Title: cpin-1, CyPIN (Guanine aminohydrolase) homolog, Caenorhabditis elegans [Q20166]

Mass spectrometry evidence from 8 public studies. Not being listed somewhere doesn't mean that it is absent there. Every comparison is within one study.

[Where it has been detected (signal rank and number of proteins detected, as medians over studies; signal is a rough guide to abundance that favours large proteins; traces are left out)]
- whole organism [no. 3300 of 5300 (1 study)]
- whole animal [no. 3600 of 5500 (2 studies, 3400 to 3700)]
- young adult [no. 3600 of 5200 (2 studies, 3300 to 3800)]

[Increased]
- adult day 5 vs adult day 1 [single whole adult Caenorhabditis elegans worms]: 2-fold (n=11)
- day 15 vs day 1 of adulthood, wild type [whole adult C. elegans worms]: 3-fold (n=4)

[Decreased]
- added Sip1 vs no added chaperone [soluble fraction of lysate from non-synchronized hsp-17 deletion Caenorhabditis elegans heated at 37 °C]: 2.1-fold (n=4)